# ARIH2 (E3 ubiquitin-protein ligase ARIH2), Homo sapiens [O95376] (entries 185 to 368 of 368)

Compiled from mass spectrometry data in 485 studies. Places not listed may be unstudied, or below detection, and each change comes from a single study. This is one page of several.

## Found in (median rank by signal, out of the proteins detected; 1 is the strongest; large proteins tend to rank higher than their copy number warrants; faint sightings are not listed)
- HEL92.1.7 cells; #3600 of 5800 (1 study)
- SET-2 cells; #3700 of 5900 (1 study)
- NB1 cells; #4400 of 8300 (2 studies, 4100 to 4700)
- Merkel cell carcinoma xenograft tumor (Homo sapiens with Mus musculus); #4900 of 11000 (1 study)
- OPM-2 cells; #4300 of 8100 (1 study)
- A549 cells; #4100 of 7400 (16 studies, middle half 3600 to 4400)
- A549 cells (Homo sapiens with Influenza B virus); #3500 of 5300 (1 study)
- BT-474 cells; #4300 of 8000 (2 studies, 3600 to 5000)
- HUVEC; #4500 of 8900 (2 studies, 4200 to 4800)
- blood neutrophils; #3400 of 5000 (1 study)
- NCI-H1975 cells; #4300 of 7900 (1 study)
- HL-60 cells; #3700 of 5700 (3 studies, 2000 to 4000)
- differentiated neural progenitor cells; #3700 of 5900 (1 study)
- MCF10A cells; #4400 of 8400 (2 studies, 4200 to 4700)
- H1299 cells; #4200 of 7500 (2 studies, 3800 to 4600)
- THP-1 cells; #3800 of 6300 (4 studies, 1800 to 4700)
- retinal pigment epithelium; #4100 of 7100 (1 study)
- NCI-H1568 cells; #4100 of 7200 (1 study)
- bone marrow mesenchymal stem cells; #4100 of 7100 (1 study)
- esophagus; #3800 of 6000 (1 study)
- Caco-2 cells; #4100 of 7100 (2 studies, 3500 to 4700)
- osteosarcoma cells; #4100 of 7100 (1 study)
- LP-1 cells; #4400 of 8100 (1 study)
- A549-hACE2 cells (Homo sapiens with Severe acute respiratory syndrome coronavirus 2); #4000 of 6700 (1 study)
- Flp-In 293 cells; #4300 of 7700 (1 study)
- QBI-293 cells; #4100 of 7000 (1 study)
- cultured breast cell line; #4100 of 6900 (1 study)
- 2-cell embryo; #3800 of 6100 (1 study)
- iPSC-derived midbrain dopaminergic neurons; #4100 of 6800 (2 studies, 3800 to 4300)
- embryonic stem cells; #4400 of 8100 (4 studies, 2700 to 5100)
- MelJuSo cells; #4000 of 6700 (1 study)
- bone marrow plasma cells; #3800 of 5900 (1 study)
- OVCAR-8 cells; #4000 of 6300 (2 studies, 3600 to 4300)
- peripheral blood mononuclear cells; #3800 of 5700 (2 studies, 3600 to 3900)
- germinal vesicle oocytes; #3900 of 6000 (1 study)
- naive T cells; #3700 of 5400 (1 study)
- LPS141 cells; #4100 of 6600 (1 study)
- 1BR3-hTERT cells; #4300 of 7400 (1 study)
- Panc 10.05 cells; #3700 of 5500 (1 study)
- placenta barrier model; #4200 of 7000 (1 study)
- A549 cells (Homo sapiens with Influenza A virus); #4700 of 8600 (3 studies, 3500 to 5400)
- HMy2.C1R cells; #4500 of 7700 (1 study)
- GSC456 glioblastoma stem cells; #4200 of 7000 (1 study)
- U-87 MG cells; #4400 of 7400 (1 study)
- A549-hACE2 cells; #4200 of 6700 (1 study)
- HCT-15 cells; #3700 of 5400 (1 study)
- KM12L4a cells; #3800 of 5600 (1 study)
- organotypic epidermis; #4200 of 6700 (1 study)
- D283 Med cells; #5000 of 9600 (1 study)
- colon cancer cells; #4000 of 6100 (1 study)
- HPAC cells; #4000 of 6100 (1 study)
- HFFF-TERT fibroblasts (Homo sapiens with human cytomegalovirus); #4400 of 7300 (1 study)
- MCF-7 cells; #4400 of 7400 (11 studies, middle half 4100 to 4600)
- peripheral blood leukemia cells; #3900 of 5600 (1 study)
- cancer cell lines; #4300 of 6900 (2 studies, 4100 to 4500)
- MEG-01 cells; #4400 of 7400 (1 study)
- EOL-1 cells; #4000 of 5900 (1 study)
- DU145 cells; #4100 of 6200 (2 studies, 4000 to 4200)
- Flp-In T-REx 293 cells; #4800 of 8300 (1 study)
- NCI-H2030 cells; #4600 of 7900 (1 study)
- lung; #5200 of 9800 (2 studies, 4700 to 5600)
- kidney tubular epithelial cells; #5000 of 9200 (1 study)
- ML-2 cells; #4000 of 5800 (1 study)
- dermal microvascular endothelial cells; #4300 of 6700 (2 studies, 4100 to 4500)
- pancreatic tumor; #4800 of 8200 (2 studies, 4600 to 4900)
- lung tumor; #4300 of 6600 (2 studies, 4000 to 4600)
- hTERT RPE-1 cells; #4700 of 7800 (2 studies, 4500 to 4900)
- HaCaT cells; #4700 of 7700 (2 studies, 4000 to 5300)
- Hep3B2.1-7 cells; #4300 of 6600 (1 study)
- Calu-3 cells (Homo sapiens with Severe acute respiratory syndrome coronavirus 2); #4600 of 7400 (3 studies, 3600 to 4800)
- intestinal organoid monolayers (Homo sapiens with microbial community); #4300 of 6300 (1 study)
- HaCaT cells (Homo sapiens with Human alphaherpesvirus 1); #4400 of 6600 (1 study)
- aortic endothelial cells; #5000 of 8600 (1 study)
- mesangial cells; #4500 of 6800 (1 study)
- BE(2)-C cells; #4700 of 7400 (1 study)
- KM12C cells; #4500 of 6800 (1 study)
- A431 cells; #4900 of 7900 (1 study)
- HMC3 cells; #4900 of 8200 (1 study)
- H460 cells; #4400 of 6500 (1 study)
- HepG2 cells; #4900 of 8000 (10 studies, middle half 3900 to 5200)
- patient-derived tumoroids; #4500 of 6600 (1 study)
- H441 cells; #4800 of 7700 (2 studies, 4800 to 4900)
- iPSC-derived cardiac cells; #4600 of 6800 (1 study)
- IMR-90 cells; #4800 of 7500 (1 study)
- iPSC-derived midbrain progenitor cells; #4500 of 6700 (1 study)
- ovarian tumor; #5000 of 8100 (2 studies)
- BJ-5ta cells; #4500 of 6400 (1 study)
- fibroblasts (Homo sapiens with Murine respirovirus); #4800 of 7300 (1 study)
- KCNR cells; #5200 of 8700 (1 study)
- brain endothelial cells; #5100 of 8500 (1 study)
- KM12SM cells; #4600 of 6700 (1 study)
- cholangiocytes; #4800 of 7500 (1 study)
- BT-20 cells; #5000 of 8100 (1 study)
- prostate cancer organoids; #4700 of 7100 (1 study)
- HT-29 cells; #5100 of 8300 (4 studies, 2800 to 5900)
- hESC-derived organoids; #4800 of 7200 (1 study)
- iPSC-derived astrocytes (Homo sapiens with JC polyomavirus); #4900 of 7600 (1 study)
- COR-L24 cells; #5300 of 8500 (1 study)
- MEL202 R625G-DEG cells; #5100 of 7900 (1 study)
- OV81.2 cells; #4800 of 7200 (1 study)
- blood outgrowth endothelial cells; #5200 of 8300 (1 study)
- metastatic pancreatic ductal adenocarcinoma tumor; #4800 of 7000 (1 study)
- fibroblasts; #5000 of 7500 (2 studies, 4700 to 5300)
- TT cells; #5200 of 8100 (1 study)
- liver endothelial cells; #5300 of 8400 (1 study)
- white matter; #4800 of 6900 (1 study)
- MAST109 cells; #5400 of 8700 (1 study)
- colorectal tumor; #5900 of 10000 (1 study)
- glioblastoma cells; #5500 of 8700 (2 studies, 4500 to 6500)
- lung endothelial cells; #5500 of 8500 (1 study)
- cardiac endothelial cells; #5400 of 8400 (1 study)
- gastric cancer cell lines; #5200 of 7500 (1 study)
- kidney endothelial cells; #5600 of 8500 (1 study)
- Mast97 cells; #5800 of 8700 (1 study)
- endothelial colony forming cells; #5700 of 8300 (1 study)

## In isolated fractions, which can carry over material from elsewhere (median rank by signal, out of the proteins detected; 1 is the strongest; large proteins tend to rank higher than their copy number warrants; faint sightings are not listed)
- naive pluripotent stem cells, chromatin; #1300 of 5600 (1 study)
- fibroblasts, cytosol (Homo sapiens with Murine respirovirus); #1600 of 5900 (1 study)
- SW480 cells, culture medium; #1500 of 5100 (1 study)
- fibroblasts, cytosol; #1700 of 6100 (1 study)

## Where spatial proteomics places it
- cytosol; U2OS cells, NCI-H2009 cells, Flp-In 293 cells, HEK293 cells, iNeurons, CFBE41o- cells, A549 cells

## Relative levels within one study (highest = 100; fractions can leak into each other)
- G-361 cells 100, A375 cells 97, SK-MEL-3 cells 94, RPMI-7951 cells 60, down to SH-4 cells 43
- HEK293T cells 100, Jurkat cells 84, SK-N-AS cells 47, CAL-33 cells 28
- HEK293T cells 100, U2OS cells 70, HCT116 cells 58, RPE1 cells 45
- HuH-1 cells 100, Huh7 cells 95, HuH-6 cells 79, PLC/PRF/5 cells 77, down to SNU-387 cells 17
- SK-MEL-2 cells 100, BLM cells 84, SK-MEL-147 cells 62, LPS141 cells 55, down to MCF7 cells 21
- AsPC-1 cells 100, MIA PaCa-2 cells 89, Panc 10.05 cells 53, HPAC cells 52, down to SW1990 cells 13
- HuH-1 cells 100, Huh7 cells 95, Huh-6 cells 79, PLC/PRF/5 cells 76, down to PH5CH-LTm cells 16
- fractions of neural stem cells: cytosol 100, whole 77, nucleus 28
- fractions of HEK293T cells: whole 100, microsomes 55, REEP5-positive ER membrane vesicles 20
- fractions of MDA-MB-231 cells: large extracellular vesicles 100, small extracellular vesicles 41, blebbisomes 38, motile vesicles 30

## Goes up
- human 22Rv1 prostate cancer cells vs human RWPE-1 benign prostate epithelial cells; 22Rv1 prostate cancer cells vs benign RWPE-1 cells, both in MEM: 2x (n=3)
- human Calu-3 cells; SARS-CoV-2 infection (24 h) vs mock: 1.6x (n=3)
- cultured human cells; FBL knockdown vs scrambled control, 96 h: 1.5x (n=3)
- human HEK293T cells; MG132 vs DMSO in complete medium: 2x (n=4)
- human HEK293T cells; MG132 vs DMSO in cysteine-free medium: 2.2x (n=4)
- human induced pluripotent stem cells 201B7 vs human dermal fibroblasts HDF1388 in culture; iPSC 201B7 vs parental dermal fibroblasts: 4.3x (n=3)
- human NGN3-inducible iPSC-derived neurons (NGN3m line) differentiated in culture; day 1 vs day 0 of doxycycline-induced NGN3 differentiation: 2.1x (n=3)
- human NGN3-inducible iPSC-derived neurons (NGN3m line) differentiated in culture; day 3 vs day 0 of doxycycline-induced NGN3 differentiation: 1.7x (n=3)
- human jejunal enteroids derived from adult stem cells; apical-out suspension culture vs Matrigel culture, both in differentiation medium for 6 days: 26x (n=4)
- human PaTu-8902 pancreatic cancer cells; 5 uM brequinar (7 days) vs DMSO: 1.4x (n=3)
- human PC3 prostate cancer cells vs human RWPE-1 benign prostate epithelial cells; PC3 prostate cancer cells vs benign RWPE-1 cells, both in MEM: 1.6x (n=3)
- right ventricular myocardium of human hearts; HFrEF without right ventricular dysfunction vs non-failing donor hearts: 1.6x (n=10)

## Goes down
- human A375 melanoma cells; CR-1-31-B (10 nM, 36 h) vs DMSO: 2.1x (n=4)
- human ASC/TERT1 adipose-derived mesenchymal stem cells carrying an empty vector; osteogenic induction for 14 days vs growth medium (day 0), mock control cells: 1.9x (n=3)
- human ASC/TERT1 adipose-derived mesenchymal stem cells carrying a control shRNA vector; osteogenic induction for 14 days vs growth medium (day 0), control shRNA cells: 2.3x (n=3)
- secreted proteins in conditioned medium of cultured human cells; STM METTL3 inhibitor vs DMSO: 1.4x (n=4)
- human HFFF-TERT fibroblasts; MG132 (from 2 h after infection) vs no MG132, in vaccinia virus infection at 12 h: 1.3x (n=3)
- human imBMEP-A immortalized bone marrow erythroid progenitor cells; day 7 vs day 0 of differentiation: 2.5x (n=8)
- induced hepatocytes differentiated from human iPSCs in culture vs human induced pluripotent stem cells; induced hepatocytes vs iPSCs, both control: 2.2x (n=5)
- H9 human embryonic stem cells differentiating into induced neurons by NGN2 induction; day 4 vs day 0 of neuronal differentiation: 1.3x (n=2)
- H9 human embryonic stem cells differentiating into induced neurons by NGN2 induction; day 6 vs day 0 of neuronal differentiation: 1.4x (n=2)
- H9 human embryonic stem cells differentiating into induced neurons by NGN2 induction; day 8 vs day 0 of neuronal differentiation: 1.3x (n=2)
- H9 human embryonic stem cells differentiating into induced neurons by NGN2 induction; day 10 vs day 0 of neuronal differentiation: 1.4x (n=2)
- H9 human embryonic stem cells differentiating into induced neurons by NGN2 induction; day 12 vs day 0 of neuronal differentiation: 1.3x (n=2)
- human KOLF2.1J iPSCs differentiated into neurons in culture; day 7 of neuronal differentiation vs undifferentiated iPSCs: 2.1x (n=5)
- human KOLF2.1J iPSCs differentiated into neurons in culture; day 10 of neuronal differentiation vs undifferentiated iPSCs: 1.9x (n=5)
- human KOLF2.1J iPSCs differentiated into neurons in culture; day 14 of neuronal differentiation vs undifferentiated iPSCs: 2x (n=5)
- human KOLF2.1J iPSCs differentiated into neurons in culture; day 21 of neuronal differentiation vs undifferentiated iPSCs: 1.8x (n=5)
- human KOLF2.1J iPSCs differentiated into neurons in culture; day 28 of neuronal differentiation vs undifferentiated iPSCs: 1.9x (n=5)
- human NGN3-inducible iPSC-derived neurons (NGN3m line) differentiated in culture; day 5 vs day 3 of doxycycline-induced NGN3 differentiation: 1.7x (n=3)
- human Ff-I01 iPSCs differentiated into hepatocyte-like cells in 2D culture; day 4 of differentiation vs day 0 iPSCs: 1.4x (n=2)
- human Ff-I01 iPSCs differentiated into hepatocyte-like cells in 2D culture; day 7 of differentiation vs day 0 iPSCs: 2x (n=3)
- human Ff-I01 iPSCs differentiated into hepatocyte-like cells in 2D culture; day 9 of differentiation vs day 0 iPSCs: 2.1x (n=3)
- human Ff-I01 iPSCs differentiated into hepatocyte-like cells in 2D culture; day 11 of differentiation vs day 0 iPSCs: 2.2x (n=3); this study has 3 more such comparisons
- human MDA-MB-231 breast cancer cells; palbociclib (7 days) vs DMSO, in serum-containing medium: 1.4x (n=2)
- primary human myotubes differentiated in culture from skeletal muscle myoblasts in serum-free medium; IGF1 supplementation vs none, day 8 of differentiation: 2.8x (n=4)
- human SH-SY5Y neuroblastoma cells; differentiated vs undifferentiated, wild type: 1.8x (n=3)
- human SH-SY5Y neuroblastoma cells; FT671 vs DMSO, undifferentiated: 1.8x (n=3)

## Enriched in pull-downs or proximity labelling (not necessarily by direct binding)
- anti-GFP BiCAP pull-downs from human HEK293T cells co-expressing V1 and V2 constructs; FAM134B BiCAP pull-down vs control vector pull-down, both with Torin 1: quantified only in FAM134B Torin (n=3)
- anti-FLAG pull-downs from human HEK293T cells; FLAG-USP19 pull-down vs FLAG-MXRA8 pull-down: 2.7x (n=4)
- StcE E447D mucin pull-downs from human K562 leukemia cell lysate vs human K562 leukemia cell lysate; StcE E447D pull-down vs unenriched lysate: 11x (n=3)
- anti-FLAG pull-downs from human SW620 colon cancer cells; Flag-Tet2CD pull-down vs empty vector pull-down: quantified only in SW620 Tet2CD (n=3, technical repeats)

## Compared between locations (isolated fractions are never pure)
- Homo sapiens A549 cells; late vs early endosomes, infected without amphotericin B: 1.7x higher (n=3)
- Homo sapiens CD4+ T cells; nucleus vs cytosol, resting cells: 3.1x lower (n=3)
- Homo sapiens CD4+ T cells; membrane/organelle fraction vs cytosol, resting cells: 2.3x lower (n=3)
- Homo sapiens; fibroblasts vs iPSCs: 1.4x lower (n=3)
- Homo sapiens HEK293F cells; nuclear fraction vs cytoplasmic fraction: 1.9x lower (n=4)
- human HEK293T cells expressing cleavable epitope-tagged REEP5; microsomes vs cell lysate: 1.9x lower (n=3)
- Homo sapiens; HLE cells vs PH5CH hepatocytes: 1.6x higher (n=3)
- Homo sapiens; HT-29 cells vs iPSCs: 1.5x lower (n=3)
- Homo sapiens; HUVECs vs iPSCs: 3x lower (n=3)
- human neural stem cells; nucleus vs whole cell input: 2.8x lower (n=4)
- human neural stem cells; nucleus vs cytosol: 3.6x lower (n=4)

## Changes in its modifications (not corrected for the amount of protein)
- K344 acetylation (O95376): human HAP1 cells; HDAC3 knockout with catalytically inactive HDAC3 vs wild type: 1.7x higher (n=3)